# DAHPS1 – Phospho-2-dehydro-3-deoxyheptonate aldolase 1, chloroplastic, Oryza sativa [Q75LR2]

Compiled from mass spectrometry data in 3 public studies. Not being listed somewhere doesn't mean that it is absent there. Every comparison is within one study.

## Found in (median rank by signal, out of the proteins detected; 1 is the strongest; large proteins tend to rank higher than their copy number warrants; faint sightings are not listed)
  leaf (Oryza sativa with Magnaporthe oryzae) | no. 400 of 2300 (1 study)
  anther | no. 510 of 1700 (1 study)
  leaf | no. 2700 of 5200 (2 studies, 450 to 4900)